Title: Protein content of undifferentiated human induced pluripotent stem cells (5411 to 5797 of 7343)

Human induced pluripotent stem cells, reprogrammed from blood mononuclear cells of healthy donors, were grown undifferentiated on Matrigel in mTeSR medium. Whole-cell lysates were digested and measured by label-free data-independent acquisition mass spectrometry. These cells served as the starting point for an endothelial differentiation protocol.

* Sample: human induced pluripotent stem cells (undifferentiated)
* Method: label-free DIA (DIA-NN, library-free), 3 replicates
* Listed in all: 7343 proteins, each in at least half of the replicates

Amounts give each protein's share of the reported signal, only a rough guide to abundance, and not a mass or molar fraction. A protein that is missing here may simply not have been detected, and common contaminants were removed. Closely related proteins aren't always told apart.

5411. SDK2, Protein sidekick-2  6.4 ppm
5412. TUBGCP5, Gamma-tubulin complex component 5  6.4 ppm
5413. TSPYL5, Testis-specific Y-encoded-like protein 5  6.4 ppm
5414. ZMIZ2/ZMIZ1, Zinc finger MIZ domain-containing protein 2  6.4 ppm
5415. SMG5, Nonsense-mediated mRNA decay factor SMG5  6.4 ppm
5416. DDR1, Epithelial discoidin domain-containing receptor 1  6.4 ppm
5417. GREB1L, GREB1-like protein  6.4 ppm
5418. TMF1, TATA element modulatory factor  6.4 ppm
5419. S100A4, Protein S100-A4  6.4 ppm, detected in 2 of 3
5420. MTFR1, Mitochondrial fission regulator 1  6.4 ppm
5421. TRIO, Triple functional domain protein  6.4 ppm
5422. SPOP, Speckle-type POZ protein  6.4 ppm
5423. TRIP4, Activating signal cointegrator 1  6.4 ppm
5424. LGR4, Leucine-rich repeat-containing G-protein coupled receptor 4  6.4 ppm
5425. GALT, Galactose-1-phosphate uridylyltransferase  6.4 ppm
5426. LMBR1, Limb region 1 protein homolog  6.4 ppm
5427. DEAF1, Deformed epidermal autoregulatory factor 1 homolog  6.4 ppm
5428. CAMKK2, Calcium/calmodulin-dependent protein kinase kinase 2  6.4 ppm
5429. HECTD3, E3 ubiquitin-protein ligase HECTD3  6.4 ppm
5430. LHX5, LIM/homeobox protein Lhx5  6.4 ppm, detected in 2 of 3
5431. FGD6, FYVE, RhoGEF and PH domain-containing protein 6  6.4 ppm
5432. TGFBR1, TGF-beta receptor type-1  6.4 ppm
5433. UPP1, Uridine phosphorylase 1  6.4 ppm
5434. SDF4, 45 kDa calcium-binding protein  6.3 ppm
5435. PFDN5, Prefoldin subunit 5  6.3 ppm
5436. RDH10, Retinol dehydrogenase 10  6.3 ppm
5437. INSR, Insulin receptor  6.3 ppm
5438. CADM2, Cell adhesion molecule 2  6.3 ppm, detected in 2 of 3
5439. ZNF608, Zinc finger protein 608  6.3 ppm
5440. GRPEL2, GrpE protein homolog 2, mitochondrial  6.3 ppm
5441. COX5B, Cytochrome c oxidase subunit 5B, mitochondrial  6.3 ppm
5442. RAD51D, DNA repair protein RAD51 homolog 4  6.3 ppm
5443. GRK6, G protein-coupled receptor kinase 6  6.3 ppm
5444. GHDC, GH3 domain-containing protein  6.3 ppm
5445. LIMCH1, LIM and calponin homology domains-containing protein 1  6.3 ppm
5446. HID1, Protein HID1  6.3 ppm
5447. NAT1, Arylamine N-acetyltransferase 1  6.3 ppm
5448. NR2C1, Nuclear receptor subfamily 2 group C member 1  6.3 ppm
5449. SPTY2D1, Protein SPT2 homolog  6.3 ppm
5450. NIBAN1, Protein Niban 1  6.3 ppm
5451. HEMK2, Methyltransferase HEMK2  6.3 ppm
5452. ANAPC10, Anaphase-promoting complex subunit 10  6.3 ppm
5453. MTNAP1, Mitochondrial nucleoid-associated protein 1  6.3 ppm
5454. ADPRH, ADP-ribosylhydrolase ARH1  6.3 ppm
5455. MBOAT2, Membrane-bound glycerophospholipid O-acyltransferase 2  6.3 ppm
5456. LY75, Lymphocyte antigen 75  6.3 ppm, detected in 2 of 3
5457. SLC37A3, Sugar phosphate exchanger 3  6.2 ppm
5458. PSMB8, Proteasome subunit beta type-8  6.2 ppm
5459. NCOA3, Nuclear receptor coactivator 3  6.2 ppm
5460. ZFYVE26, Zinc finger FYVE domain-containing protein 26  6.2 ppm
5461. PIGR, Polymeric immunoglobulin receptor  6.2 ppm, detected in 2 of 3
5462. NLGN3, Neuroligin-3  6.2 ppm
5463. PRMT7, Protein arginine N-methyltransferase 7  6.2 ppm
5464. PUM2, Pumilio homolog 2  6.2 ppm
5465. TDRD3, Tudor domain-containing protein 3  6.2 ppm
5466. PDE5A, cGMP-specific 3',5'-cyclic phosphodiesterase  6.2 ppm
5467. DIP2B, Disco-interacting protein 2 homolog B  6.2 ppm
5468. ARMCX4, Armadillo repeat-containing X-linked protein 4  6.2 ppm
5469. SENP1, Sentrin-specific protease 1  6.2 ppm
5470. GNAZ, Guanine nucleotide-binding protein G(z) subunit alpha  6.2 ppm
5471. CERS5, Ceramide synthase 5  6.2 ppm
5472. ZBTB33, Transcriptional regulator Kaiso  6.2 ppm
5473. NECTIN3, Nectin-3  6.2 ppm
5474. APAF1, Apoptotic protease-activating factor 1  6.2 ppm
5475. ATRIP, ATR-interacting protein  6.2 ppm
5476. LTO1, Protein LTO1 homolog  6.2 ppm
5477. BRCA1, Breast cancer type 1 susceptibility protein  6.2 ppm
5478. PSMD10, 26S proteasome non-ATPase regulatory subunit 10  6.2 ppm
5479. NUF2, Kinetochore protein Nuf2  6.2 ppm
5480. MYL1, Myosin light chain 1/3, skeletal muscle isoform  6.2 ppm
5481. ASAP2, Arf-GAP with SH3 domain, ANK repeat and PH domain-containing protein 2  6.2 ppm
5482. KIF16B, Kinesin-like protein KIF16B  6.2 ppm
5483. FRMD6, FERM domain-containing protein 6  6.2 ppm
5484. SLC5A3, Sodium/myo-inositol cotransporter  6.1 ppm
5485. KDR, Vascular endothelial growth factor receptor 2  6.1 ppm
5486. URGCP, Up-regulator of cell proliferation  6.1 ppm
5487. PRKD3, Serine/threonine-protein kinase D3  6.1 ppm
5488. TRAPPC10, Trafficking protein particle complex subunit 10  6.1 ppm
5489. SERPINF1, Pigment epithelium-derived factor  6.1 ppm
5490. AFG1L, AFG1-like ATPase  6.1 ppm
5491. PPP2R3A, Serine/threonine-protein phosphatase 2A regulatory subunit B'' subunit alpha  6.1 ppm
5492. PPCDC, Phosphopantothenoylcysteine decarboxylase  6.1 ppm
5493. CTU2, Cytoplasmic tRNA 2-thiolation protein 2  6.1 ppm
5494. RIC1, Guanine nucleotide exchange factor subunit RIC1  6.1 ppm
5495. WHR1, Winged helix repair factor 1  6.1 ppm
5496. ITGA1, Integrin alpha-1  6.1 ppm, detected in 2 of 3
5497. KIF5C/KIF5B, Kinesin heavy chain isoform 5C  6.1 ppm
5498. KAT6B, Histone acetyltransferase KAT6B  6.1 ppm
5499. BLTP3A, Bridge-like lipid transfer protein family member 3A  6.1 ppm
5500. SNX29, Sorting nexin-29  6.1 ppm
5501. SYN3, Synapsin-3  6.1 ppm
5502. TMEM223, Transmembrane protein 223  6.1 ppm
5503. DPP6, A-type potassium channel modulatory protein DPP6  6.1 ppm
5504. SNRNP48, U11/U12 small nuclear ribonucleoprotein 48 kDa protein  6.1 ppm
5505. CRLF3, Cytokine receptor-like factor 3  6.1 ppm
5506. NINL, Ninein-like protein  6.1 ppm
5507. NBEAL2, Neurobeachin-like protein 2  6.1 ppm
5508. FOXB1, Forkhead box protein B1  6.1 ppm
5509. ESCO2, N-acetyltransferase ESCO2  6.1 ppm
5510. SYT11, Synaptotagmin-11  6 ppm
5511. FAM32A, Protein FAM32A  6 ppm, detected in 2 of 3
5512. FBLN2, Fibulin-2  6 ppm
5513. CCNB2, G2/mitotic-specific cyclin-B2  6 ppm
5514. ZRSR2P1/ZRSR2, U2 small nuclear ribonucleoprotein auxiliary factor 35 kDa subunit-related protein 1  6 ppm
5515. REEP3, Receptor expression-enhancing protein 3  6 ppm
5516. PPIAL4C/PPIAL4G, Peptidyl-prolyl cis-trans isomerase A-like 4C  6 ppm, detected in 2 of 3
5517. PPP1R14B, Protein phosphatase 1 regulatory subunit 14B  6 ppm
5518. RABEP1, Rab GTPase-binding effector protein 1  6 ppm
5519. RBFA, Putative ribosome-binding factor A, mitochondrial  6 ppm
5520. IFT70A, Intraflagellar transport protein 70A  6 ppm
5521. ZFYVE16, Zinc finger FYVE domain-containing protein 16  6 ppm
5522. CAMK2D, Calcium/calmodulin-dependent protein kinase type II subunit delta  6 ppm
5523. NDUFAF6, NADH dehydrogenase (ubiquinone) complex I, assembly factor 6  6 ppm
5524. HAUS8, HAUS augmin-like complex subunit 8  6 ppm
5525. RNPC3, RNA-binding region-containing protein 3  6 ppm
5526. TAF1A, TATA box-binding protein-associated factor RNA polymerase I subunit A  6 ppm
5527. ATF1, Cyclic AMP-dependent transcription factor ATF-1  6 ppm
5528. FBXO17, F-box only protein 17  6 ppm
5529. NET1, Neuroepithelial cell-transforming gene 1 protein  6 ppm
5530. APOL2, Apolipoprotein L2  6 ppm
5531. RICTOR, Rapamycin-insensitive companion of mTOR  6 ppm
5532. PRKAB2, 5'-AMP-activated protein kinase subunit beta-2  6 ppm
5533. CXXC5, CXXC-type zinc finger protein 5  5.9 ppm
5534. EPM2AIP1, EPM2A-interacting protein 1  5.9 ppm
5535. PXYLP1, 2-phosphoxylose phosphatase 1  5.9 ppm
5536. IFIT3, Interferon-induced protein with tetratricopeptide repeats 3  5.9 ppm
5537. ZBTB3, Zinc finger and BTB domain-containing protein 3  5.9 ppm
5538. LIAS, Lipoyl synthase, mitochondrial  5.9 ppm
5539. SLC12A4, Solute carrier family 12 member 4  5.9 ppm
5540. SEL1L3, Protein sel-1 homolog 3  5.9 ppm
5541. MALSU1, Mitochondrial assembly of ribosomal large subunit protein 1  5.9 ppm
5542. PLAAT3, Phospholipase A and acyltransferase 3  5.9 ppm
5543. SHKBP1/KCTD3, SH3KBP1-binding protein 1  5.9 ppm
5544. THEM4, Acyl-coenzyme A thioesterase THEM4  5.9 ppm
5545. FES, Tyrosine-protein kinase Fes/Fps  5.9 ppm
5546. FAM234B, Protein FAM234B  5.9 ppm
5547. PTPRK, Receptor-type tyrosine-protein phosphatase kappa  5.9 ppm
5548. ARID4A, AT-rich interactive domain-containing protein 4A  5.9 ppm
5549. GOLGA7, Golgin subfamily A member 7  5.9 ppm
5550. GUK1, Guanylate kinase  5.9 ppm
5551. IRS2, Insulin receptor substrate 2  5.9 ppm
5552. UPRT, Uracil phosphoribosyltransferase homolog  5.9 ppm
5553. ZNF609, Zinc finger protein 609  5.8 ppm
5554. LRP2, Low-density lipoprotein receptor-related protein 2  5.8 ppm
5555. DGKA, Diacylglycerol kinase alpha  5.8 ppm
5556. PRR14, Proline-rich protein 14  5.8 ppm
5557. SBF2, Myotubularin-related protein 13  5.8 ppm
5558. CSNK1G2, Casein kinase I isoform gamma-2  5.8 ppm
5559. TRIM32, E3 ubiquitin-protein ligase TRIM32  5.8 ppm
5560. MFAP2, Microfibrillar-associated protein 2  5.8 ppm
5561. HDAC4, Histone deacetylase 4  5.8 ppm
5562. MED18, Mediator of RNA polymerase II transcription subunit 18  5.8 ppm
5563. C1orf198, Uncharacterized protein C1orf198  5.8 ppm
5564. DHX32, Putative pre-mRNA-splicing factor ATP-dependent RNA helicase DHX32  5.8 ppm
5565. BAZ2B, Bromodomain adjacent to zinc finger domain protein 2B  5.8 ppm
5566. ZNF451, E3 SUMO-protein ligase ZNF451  5.8 ppm
5567. KLHL11, Kelch-like protein 11  5.8 ppm
5568. WNK2, Serine/threonine-protein kinase WNK2  5.8 ppm
5569. CTU1, Cytoplasmic tRNA 2-thiolation protein 1  5.8 ppm
5570. EFR3A, Protein EFR3 homolog A  5.8 ppm
5571. SENP7, Sentrin-specific protease 7  5.8 ppm
5572. KLRG2, Killer cell lectin-like receptor subfamily G member 2  5.8 ppm
5573. MMP16, Matrix metalloproteinase-16  5.8 ppm, detected in 2 of 3
5574. KCTD2, BTB/POZ domain-containing protein KCTD2  5.8 ppm
5575. IRX2, Iroquois-class homeodomain protein IRX-2  5.8 ppm, detected in 2 of 3
5576. SASS6, Spindle assembly abnormal protein 6 homolog  5.8 ppm
5577. NYNRIN, Protein NYNRIN  5.8 ppm
5578. KLHDC2, Kelch domain-containing protein 2  5.8 ppm
5579. STAT6, Signal transducer and activator of transcription 6  5.8 ppm
5580. PSENEN, Gamma-secretase subunit PEN-2  5.8 ppm
5581. NAA20, N-alpha-acetyltransferase 20  5.8 ppm
5582. DIS3L2, DIS3-like exonuclease 2  5.8 ppm
5583. USP34, Ubiquitin carboxyl-terminal hydrolase 34  5.8 ppm
5584. CEP78, Centrosomal protein of 78 kDa  5.8 ppm
5585. PLCB4, 1-phosphatidylinositol 4,5-bisphosphate phosphodiesterase beta-4  5.8 ppm
5586. STK38, Serine/threonine-protein kinase 38  5.8 ppm
5587. EEF1AKMT2, EEF1A lysine methyltransferase 2  5.8 ppm
5588. ZNF518A, Zinc finger protein 518A  5.8 ppm
5589. ARL5B/ARL5A, ADP-ribosylation factor-like protein 5B  5.8 ppm
5590. BPIFA1, BPI fold-containing family A member 1  5.7 ppm, detected in 2 of 3
5591. NLGN4Y, Neuroligin-4, Y-linked  5.7 ppm, detected in 2 of 3
5592. TAOK3, Serine/threonine-protein kinase TAO3  5.7 ppm, detected in 2 of 3
5593. TMEM41B, Transmembrane protein 41B  5.7 ppm
5594. CCDC138, Coiled-coil domain-containing protein 138  5.7 ppm
5595. C9orf72, Guanine nucleotide exchange factor C9orf72  5.7 ppm
5596. ZWINT, Outer kinetochore KNL1 complex subunit ZWINT  5.7 ppm
5597. EEPD1, Endonuclease/exonuclease/phosphatase family domain-containing protein 1  5.7 ppm
5598. ACP6, Lysophosphatidic acid phosphatase type 6  5.7 ppm
5599. ZNF579, Zinc finger protein 579  5.7 ppm
5600. MARCHF7, E3 ubiquitin-protein ligase MARCHF7  5.7 ppm
5601. ICE1, Little elongation complex subunit 1  5.7 ppm
5602. AMMECR1, Nuclear protein AMMECR1  5.7 ppm
5603. SAP30L, Histone deacetylase complex subunit SAP30L  5.7 ppm
5604. PACC1, Proton-activated chloride channel  5.7 ppm
5605. ZCCHC4, rRNA N(6)-adenosine-methyltransferase ZCCHC4  5.7 ppm
5606. ARHGAP21, Rho GTPase-activating protein 21  5.7 ppm
5607. PHKG2, Phosphorylase b kinase gamma catalytic chain, liver/testis isoform  5.7 ppm
5608. CEP76, Centrosomal protein of 76 kDa  5.7 ppm
5609. SATB1/SATB2, DNA-binding protein SATB1  5.7 ppm
5610. LGALS3, Galectin-3  5.7 ppm
5611. NBEAL1, Neurobeachin-like protein 1  5.7 ppm
5612. PTN, Pleiotrophin  5.7 ppm
5613. PIP5K1A, Phosphatidylinositol 4-phosphate 5-kinase type-1 alpha  5.7 ppm
5614. TBRG1, Transforming growth factor beta regulator 1  5.6 ppm
5615. HEATR5A, HEAT repeat-containing protein 5A  5.6 ppm
5616. TTC28, Tetratricopeptide repeat protein 28  5.6 ppm
5617. SERPING1, Plasma protease C1 inhibitor  5.6 ppm
5618. TRIM36, E3 ubiquitin-protein ligase TRIM36  5.6 ppm
5619. MAP2, Microtubule-associated protein 2  5.6 ppm
5620. ARHGAP42, Rho GTPase-activating protein 42  5.6 ppm
5621. LRCH3, DISP complex protein LRCH3  5.6 ppm
5622. DUS1L, tRNA-dihydrouridine(16/17) synthase [NAD(P)(+)]-like  5.6 ppm
5623. STIM2, Stromal interaction molecule 2  5.6 ppm
5624. CPA4, Carboxypeptidase A4  5.6 ppm
5625. KTI12, Protein KTI12 homolog  5.6 ppm
5626. SUMF1, Formylglycine-generating enzyme  5.6 ppm
5627. XRCC3, DNA repair protein XRCC3  5.6 ppm
5628. UAP1L1, UDP-N-acetylhexosamine pyrophosphorylase-like protein 1  5.6 ppm
5629. RNF31, E3 ubiquitin-protein ligase RNF31  5.6 ppm
5630. TADA3, Transcriptional adapter 3  5.6 ppm
5631. RAB32, Ras-related protein Rab-32  5.6 ppm
5632. CDK18, Cyclin-dependent kinase 18  5.6 ppm
5633. TSSC4, U5 small nuclear ribonucleoprotein TSSC4  5.6 ppm
5634. PANK3, Pantothenate kinase 3  5.6 ppm
5635. PAK6, Serine/threonine-protein kinase PAK 6  5.6 ppm
5636. AHDC1, Transcription factor Gibbin  5.6 ppm
5637. UBTD1, Ubiquitin domain-containing protein 1  5.5 ppm
5638. SMPD1, Sphingomyelin phosphodiesterase  5.5 ppm
5639. ALKBH7, Alpha-ketoglutarate-dependent dioxygenase alkB homolog 7, mitochondrial  5.5 ppm
5640. LDLR, Low-density lipoprotein receptor  5.5 ppm
5641. LARGE1, Xylosyl- and glucuronyltransferase LARGE1  5.5 ppm, detected in 2 of 3
5642. CSRP1, Cysteine and glycine-rich protein 1  5.5 ppm
5643. NXT2, NTF2-related export protein 2  5.5 ppm
5644. APOBEC3F/APOBEC3C, DNA dC->dU-editing enzyme APOBEC-3F  5.5 ppm
5645. CCDC97, Coiled-coil domain-containing protein 97  5.5 ppm
5646. MNAT1, CDK-activating kinase assembly factor MAT1  5.5 ppm
5647. ZFP36L1, mRNA decay activator protein ZFP36L1  5.5 ppm
5648. PDLIM3, PDZ and LIM domain protein 3  5.5 ppm, detected in 2 of 3
5649. CASP8AP2, CASP8-associated protein 2  5.5 ppm
5650. COPS7B, COP9 signalosome complex subunit 7b  5.5 ppm
5651. COA1, Cytochrome c oxidase assembly factor 1 homolog  5.5 ppm
5652. PARP4, Protein mono-ADP-ribosyltransferase PARP4  5.5 ppm
5653. PRR11, Proline-rich protein 11  5.5 ppm
5654. PTX3, Pentraxin-related protein PTX3  5.5 ppm
5655. CLSTN1, Calsyntenin-1  5.5 ppm
5656. RASAL2, Ras GTPase-activating protein nGAP  5.5 ppm
5657. PHLDB2, Pleckstrin homology-like domain family B member 2  5.5 ppm
5658. C1orf43, Protein C1orf43  5.5 ppm
5659. AK5, Adenylate kinase isoenzyme 5  5.5 ppm
5660. RFX5, DNA-binding protein RFX5  5.5 ppm
5661. STAMBP, STAM-binding protein  5.5 ppm
5662. GSDME, Gasdermin-E  5.5 ppm
5663. PHF2, Lysine-specific demethylase PHF2  5.5 ppm
5664. TUBB8, Tubulin beta-8 chain  5.5 ppm
5665. FAT1, Protocadherin Fat 1  5.5 ppm
5666. TM2D3, TM2 domain-containing protein 3  5.5 ppm
5667. MIDEAS, Mitotic deacetylase-associated SANT domain protein  5.5 ppm
5668. ABHD17C, Alpha/beta hydrolase domain-containing protein 17C  5.5 ppm
5669. DOCK9, Dedicator of cytokinesis protein 9  5.5 ppm
5670. HMGN1, Non-histone chromosomal protein HMG-14  5.5 ppm
5671. ZKSCAN8, Zinc finger protein with KRAB and SCAN domains 8  5.5 ppm
5672. NEXN, Nexilin  5.5 ppm
5673. MVK, Mevalonate kinase  5.5 ppm
5674. KLHL4, Kelch-like protein 4  5.4 ppm
5675. CCDC88A, Girdin  5.4 ppm
5676. TACC2, Transforming acidic coiled-coil-containing protein 2  5.4 ppm
5677. LMF1, Lipase maturation factor 1  5.4 ppm
5678. LRRC42, Leucine-rich repeat-containing protein 42  5.4 ppm
5679. NFKB2, Nuclear factor NF-kappa-B p100 subunit  5.4 ppm
5680. ARHGEF10L, Rho guanine nucleotide exchange factor 10-like protein  5.4 ppm
5681. S100A8, Protein S100-A8  5.4 ppm
5682. DTWD1, tRNA-uridine aminocarboxypropyltransferase 1  5.4 ppm
5683. SECISBP2, Selenocysteine insertion sequence-binding protein 2  5.4 ppm
5684. ZDHHC4, Palmitoyltransferase ZDHHC4  5.4 ppm
5685. SKIL, Ski-like protein  5.4 ppm
5686. PLEKHG4B, Pleckstrin homology domain-containing family G member 4B  5.4 ppm
5687. GIGYF1, GRB10-interacting GYF protein 1  5.4 ppm
5688. NAV2, Neuron navigator 2  5.4 ppm
5689. TDG, G/T mismatch-specific thymine DNA glycosylase  5.4 ppm
5690. CASP7, Caspase-7  5.4 ppm, detected in 2 of 3
5691. DFFB, DNA fragmentation factor subunit beta  5.4 ppm
5692. NARF, Nuclear prelamin A recognition factor  5.4 ppm, detected in 2 of 3
5693. TICRR, Treslin  5.4 ppm
5694. RHBDD1, Rhomboid-related protein 4  5.4 ppm
5695. SIGIRR, Single Ig IL-1-related receptor  5.3 ppm
5696. ENTPD6, Ectonucleoside triphosphate diphosphohydrolase 6  5.3 ppm
5697. PLEKHH3, Pleckstrin homology domain-containing family H member 3  5.3 ppm, detected in 2 of 3
5698. DCP2, m7GpppN-mRNA hydrolase  5.3 ppm
5699. SMIM20, Small integral membrane protein 20  5.3 ppm
5700. ZNF708, Zinc finger protein 708  5.3 ppm
5701. RAPGEF2, Rap guanine nucleotide exchange factor 2  5.3 ppm
5702. ARHGAP26, Rho GTPase-activating protein 26  5.3 ppm
5703. USP43, Ubiquitin carboxyl-terminal hydrolase 43  5.3 ppm
5704. ATP7A, Copper-transporting ATPase 1  5.3 ppm, detected in 2 of 3
5705. HMBOX1, Homeobox-containing protein 1  5.3 ppm
5706. RSRC2, Arginine/serine-rich coiled-coil protein 2  5.3 ppm
5707. HAGH, Hydroxyacylglutathione hydrolase, mitochondrial  5.3 ppm
5708. TIGD2, Tigger transposable element-derived protein 2  5.3 ppm
5709. MFHAS1, Malignant fibrous histiocytoma-amplified sequence 1  5.3 ppm
5710. BLOC1S6, Biogenesis of lysosome-related organelles complex 1 subunit 6  5.3 ppm
5711. PHYHD1, Phytanoyl-CoA dioxygenase domain-containing protein 1  5.3 ppm
5712. PCDHB2, Protocadherin beta-2  5.3 ppm, detected in 2 of 3
5713. CA8, Carbonic anhydrase-related protein  5.3 ppm
5714. SLC67A1, Solute carrier family 67 member A1  5.3 ppm, detected in 2 of 3
5715. MIEF1, Mitochondrial ribosome and complex I assembly factor AltMIEF1  5.3 ppm
5716. EEF1AKMT4/EEF1AKMT4-ECE2, EEF1A lysine methyltransferase 4  5.3 ppm
5717. KIF5A, Kinesin heavy chain isoform 5A  5.3 ppm
5718. TCEA2, Transcription elongation factor A protein 2  5.3 ppm
5719. OTUD4, OTU domain-containing protein 4  5.3 ppm
5720. AP4E1, AP-4 complex subunit epsilon-1  5.3 ppm
5721. CDC42BPA, Serine/threonine-protein kinase MRCK alpha  5.3 ppm
5722. KHNYN, Protein KHNYN  5.2 ppm
5723. PCMTD1, Protein-L-isoaspartate O-methyltransferase domain-containing protein 1  5.2 ppm
5724. BTBD10, BTB/POZ domain-containing protein 10  5.2 ppm
5725. C2orf76, UPF0538 protein C2orf76  5.2 ppm
5726. METTL25, Probable methyltransferase-like protein 25  5.2 ppm
5727. R3HDM4, R3H domain-containing protein 4  5.2 ppm
5728. KIF21B/KIF7/KIF21A, Kinesin-like protein KIF21B  5.2 ppm
5729. LNPEP, Leucyl-cystinyl aminopeptidase  5.2 ppm
5730. AKR1C3, Aldo-keto reductase family 1 member C3  5.2 ppm
5731. CDK11A, Cyclin-dependent kinase 11A  5.2 ppm, detected in 2 of 3
5732. POGK, Pogo transposable element with KRAB domain  5.2 ppm
5733. DOCK5, Dedicator of cytokinesis protein 5  5.2 ppm
5734. AMMECR1L, AMMECR1-like protein  5.2 ppm
5735. EML3, Echinoderm microtubule-associated protein-like 3  5.2 ppm
5736. HLCS, Biotin--protein ligase  5.2 ppm
5737. COL20A1, Collagen alpha-1(XX) chain  5.2 ppm, detected in 2 of 3
5738. PIGN, GPI ethanolamine phosphate transferase 1  5.2 ppm
5739. BAG1, BAG family molecular chaperone regulator 1  5.2 ppm
5740. KCNK5, Potassium channel subfamily K member 5  5.2 ppm
5741. BUB1, Mitotic checkpoint serine/threonine-protein kinase BUB1  5.1 ppm
5742. ZNF85/ZNF92, Zinc finger protein 85  5.1 ppm
5743. COQ9, Ubiquinone biosynthesis protein COQ9, mitochondrial  5.1 ppm
5744. ZNF775, Zinc finger protein 775  5.1 ppm
5745. PACS2, Phosphofurin acidic cluster sorting protein 2  5.1 ppm
5746. TSEN54, tRNA-splicing endonuclease subunit Sen54  5.1 ppm
5747. PRKAA1, 5'-AMP-activated protein kinase catalytic subunit alpha-1  5.1 ppm
5748. SFN, 14-3-3 protein sigma  5.1 ppm
5749. DHRS13, Dehydrogenase/reductase SDR family member 13  5.1 ppm
5750. FAM83G, Protein FAM83G  5.1 ppm
5751. RXRB, Retinoic acid receptor RXR-beta  5.1 ppm
5752. TMEM263, Transmembrane protein 263  5.1 ppm
5753. PLEKHM2, Pleckstrin homology domain-containing family M member 2  5.1 ppm
5754. ADGRG2, Adhesion G-protein coupled receptor G2  5.1 ppm
5755. CHML, Rab proteins geranylgeranyltransferase component A 2  5.1 ppm
5756. CNOT8, CCR4-NOT transcription complex subunit 8  5.1 ppm
5757. TXN2, Thioredoxin, mitochondrial  5.1 ppm
5758. LIMD2, LIM domain-containing protein 2  5.1 ppm
5759. GMIP, GEM-interacting protein  5.1 ppm
5760. PEAK1, Inactive tyrosine-protein kinase PEAK1  5.1 ppm
5761. CARMIL2, Capping protein, Arp2/3 and myosin-I linker protein 2  5.1 ppm
5762. CCDC71, Coiled-coil domain-containing protein 71  5.1 ppm
5763. GPAM, Glycerol-3-phosphate acyltransferase 1, mitochondrial  5.1 ppm
5764. FBXW9, F-box/WD repeat-containing protein 9  5.1 ppm
5765. DERL2, Derlin-2  5 ppm
5766. PIGA, Phosphatidylinositol N-acetylglucosaminyltransferase subunit A  5 ppm
5767. SYNRG, Synergin gamma  5 ppm
5768. POC5, Centrosomal protein POC5  5 ppm
5769. PRDM2, PR domain zinc finger protein 2  5 ppm
5770. BNIP2, BCL2/adenovirus E1B 19 kDa protein-interacting protein 2  5 ppm
5771. UBXN8, UBX domain-containing protein 8  5 ppm
5772. PBX1, Pre-B-cell leukemia transcription factor 1  5 ppm
5773. AFAP1L2, Actin filament-associated protein 1-like 2  5 ppm, detected in 2 of 3
5774. MELK, Maternal embryonic leucine zipper kinase  5 ppm
5775. MEX3D, RNA-binding protein MEX3D  5 ppm
5776. PPP2R3B, Serine/threonine-protein phosphatase 2A regulatory subunit B'' subunit beta  5 ppm
5777. FAM91A1, Protein FAM91A1  5 ppm
5778. MAP4K3, Mitogen-activated protein kinase kinase kinase kinase 3  5 ppm
5779. TFPT, TCF3 fusion partner  5 ppm
5780. ZMAT5, Zinc finger matrin-type protein 5  5 ppm
5781. CDS1, Phosphatidate cytidylyltransferase 1  5 ppm
5782. RHOQ, Rho-related GTP-binding protein RhoQ  5 ppm
5783. MMP3, Stromelysin-1  5 ppm
5784. ATP13A3, Polyamine-transporting ATPase 13A3  5 ppm
5785. MRPL32, Large ribosomal subunit protein bL32m  5 ppm
5786. NFATC1, Nuclear factor of activated T-cells, cytoplasmic 1  5 ppm
5787. ZFHX2, Zinc finger homeobox protein 2  5 ppm
5788. TBC1D1, TBC1 domain family member 1  5 ppm
5789. FIZ1, Flt3-interacting zinc finger protein 1  5 ppm
5790. CHPF2, Chondroitin sulfate glucuronyltransferase  5 ppm
5791. PIEZO1, Piezo-type mechanosensitive ion channel component 1  5 ppm
5792. ASRGL1, Isoaspartyl peptidase/L-asparaginase  5 ppm
5793. YBX2, Y-box-binding protein 2  4.9 ppm
5794. ARHGEF18, Rho guanine nucleotide exchange factor 18  4.9 ppm
5795. TMEM59, Transmembrane protein 59  4.9 ppm
5796. GEMIN6, Gem-associated protein 6  4.9 ppm
5797. KAT6A, Histone acetyltransferase KAT6A  4.9 ppm